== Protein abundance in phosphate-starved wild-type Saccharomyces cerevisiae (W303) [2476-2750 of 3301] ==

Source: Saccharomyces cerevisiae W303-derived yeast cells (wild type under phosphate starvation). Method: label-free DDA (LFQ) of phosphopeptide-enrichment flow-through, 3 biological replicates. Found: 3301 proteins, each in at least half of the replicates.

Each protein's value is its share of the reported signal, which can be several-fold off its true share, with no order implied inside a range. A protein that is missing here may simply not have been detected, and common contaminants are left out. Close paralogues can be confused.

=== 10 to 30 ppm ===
AAT1 [Q01802]; ACK1 [Q07622]; AFG2 [P32794]; AGP1 [P25376]; AIM3 [P38266]; ALG1 [P16661]; ALG13 [P53178]; ALY1 [P36117]; ARE1 [P25628]; ARF3 [P40994]; AST1 [P35183]; ATG18 [P43601]; ATG20 [Q07528]; ATG4 [P53867]; ATM1 [P40416]; ATP10 [P18496]; BAR1 [P12630]; BEM1 [P29366]; BET1 [P22804]; BFR2 [Q06631]; BLI1 [P35727]; BLM10 [P43583].
BOI2 [P39969]; BUD14 [P27637]; BUL2 [Q03758]; CAB1 [Q04430]; CAT5 [P41735]; CBP2 [P03874]; CDC123 [Q05791]; CDC14 [Q00684]; CDD1 [Q06549]; CEM1 [P39525]; CMC1 [P36064]; COG1 [P53079]; COG3 [P40094]; COG8 [Q04632]; COQ8 [P27697]; COX19 [Q3E731]; CSC1 [Q06538]; CTF18 [P49956]; CTS2 [Q06350]; CYT2 [Q00873]; DAD3 [P69850]; DAL81 [P21657].
DBP6 [P53734]; DBP8 [P38719]; DCR2 [Q05924]; DGK1 [Q12382]; DPH2 [P32461]; DRN1 [P53255]; DRS2 [P39524]; DSL1 [P53847]; DUF1 [Q99247]; DUN1 [P39009]; ECM19 [Q06011]; ECM25 [P32525]; ECM30 [Q06673]; ECM32 [P32644]; EFM1 [P38732]; EFM4 [P40516]; ELP4 [Q02884]; ENP2 [P48234]; ENV9 [Q08651]; ERP5 [P38819]; EXO70 [P19658]; EXP1 [Q07541].
FAA3 [P39002]; FAB1 [P34756]; FCP1 [Q03254]; FET4 [P40988]; FLC3 [P53121]; FMC1 [P40491]; FMP33 [P46998]; FZO1 [P38297]; GAA1 [P39012]; GCR2 [Q01722]; GID7 [P25569]; GLO4 [Q12320]; GPN2 [Q08726]; GPN3 [Q06543]; GTR1 [Q00582]; HAT1 [Q12341]; HDA3 [Q06623]; HEH2 [Q03281]; HEL2 [Q05580]; HSU1 [Q12198]; ICP55 [P40051]; IES1 [P43579].
IES5 [P40060]; IMG2 [P25642]; IMP3 [P32899]; IRA1 [P18963]; ISC1 [P40015]; JAC1 [P53193]; KAP114 [P53067]; KAP120 [Q02932]; KOG1 [P38873]; LAS17 [Q12446]; LEE1 [Q02799]; LRP1 [P38801]; LSM8 [P47093]; MAK16 [P10962]; MCM6 [P53091]; MED2 [Q12124]; MGM1 [P32266]; MGR3 [Q04472]; MHR1 [Q06630]; MMT2 [Q08970]; MOD5 [P07884]; MOT3 [P54785].
MRPL1 [Q04599]; MRPL10 [P36520]; MRPL24 [P36525]; MRPL25 [P23369]; MRPL33 [P20084]; MRPL38 [P35996]; MRPL50 [P53724]; MRPL8 [P22353]; MRPS16 [Q02608]; MRPS18 [P42847]; MRX12 [P47084]; MRX9 [Q07349]; MSD1 [P15179]; MSI1 [P13712]; MZM1 [Q03429]; NBP35 [P52920]; NCA2 [Q12374]; NGG1 [P32494]; NNF2 [P53253]; NSA2 [P40078]; NUF2 [P33895]; NUT1 [P53114].
ORM1 [P53224]; OSW7 [P43611]; PAM16 [P42949]; PCF11 [P39081]; PCL6 [P40038]; PCL8 [Q08966]; PET8 [P38921]; PGD1 [P40356]; PIB2 [P53191]; PKP2 [P53170]; POL12 [P38121]; POL5 [P39985]; PPM1 [Q04081]; PPZ2 [P33329]; PRM8/PRM9 [P53174]; PTC4 [P38089]; PXP1 [P39994]; RAI1 [P53063]; RAM2 [P29703]; RAX1 [Q08760]; RCO1 [Q04779]; RGA2 [Q06407].
RGD1 [P38339]; RIM20 [Q12033]; RNA15 [P25299]; RPA14 [P50106]; RPC17 [P47076]; RPC82 [P32349]; RQT4 [P36119]; RRP15 [Q06511]; RRP42 [Q12277]; RRP7 [P25368]; RRP8 [P38961]; RRP9 [Q06506]; RSA4 [P25382]; RSM22 [P36056]; RTG1 [P32607]; RTG3 [P38165]; RTR1 [P40084]; RTT10 [Q08924]; RTT106 [P40161]; RXT2 [P38255]; SAM37 [P50110]; SAP190 [P36123].
SCD5 [P34758]; SCO1 [P23833]; SEC10 [Q06245]; SEC11 [P15367]; SEC12 [P11655]; SEC15 [P22224]; SEC2 [P17065]; SEC3 [P33332]; SEC5 [P89102]; SED5 [Q01590]; SEN1 [Q00416]; SET5 [P38890]; SFP1 [P32432]; SGF73 [P53165]; SGM1 [P47166]; SGV1 [P23293]; SIP1 [P32578]; SIW14 [P53965]; SKG1 [P36169]; SKN7 [P38889]; SLG1 [P54867]; SLK19 [Q08581].
SLO1 [Q3E784]; SMF3 [Q12078]; SMY1 [P32364]; SOF1 [P33750]; SOG2 [Q08817]; SOK2 [P53438]; SPC34 [P36131]; SPE4 [Q12455]; SPT8 [P38915]; SRB4 [P32569]; SRB7 [P47822]; SRC1 [Q03707]; SRP102 [P36057]; SSL2 [Q00578]; STE50 [P25344]; STE7 [P06784]; STR3 [P53101]; STT4 [P37297]; SUN4 [P53616]; SYG1 [P40528]; SYM1 [Q06563]; TAP42 [Q04372].
TAT1 [P38085]; TCO89 [Q08921]; TFA1 [P36100]; TFA2 [P36145]; TFB3 [Q03290]; TFC1 [P32367]; TFC7 [Q12415]; THP3 [Q12049]; TIM22 [Q12328]; TIM54 [P47045]; TLG2 [Q08144]; TOM1 [Q03280]; TPO1 [Q07824]; TPO4 [Q12256]; TSC10 [P38342]; TUB4 [P53378]; TYW1 [Q08960]; TYW3 [P53177]; UBP12 [P39538]; UFO1 [Q04511]; UME6 [P39001]; UMP1 [P38293].
UTP23 [Q12339]; UTP30 [P36144]; UTP5 [Q04177]; UTR1 [P21373]; VAC14 [Q06708]; VAM7 [P32912]; VBA1 [Q04301]; VID22 [Q05934]; VPH2 [P32341]; VPS33 [P20795]; YAP3 [P38749]; YBR062C [P38239]; YBR241C [P38142]; YCR087C-A [P37263]; YER152C [P10356]; YGL140C [P53120]; YGL185C [P53100]; YGR126W [P53274]; YHR127W [P38833]; YIP5 [P53108]; YLR278C [Q05854]; YLR419W [Q06698].
YMR114C [Q04471]; YNL035C [P53962]; YNR040W [P53736]; YPK3 [P38070]; YPL229W [Q99395]; YPQ1 [Q12010]; YPR089W [O13585]; YPT10 [P38146]; YRB30 [P53107]; YTA7 [P40340]; ZNG1 [P53729].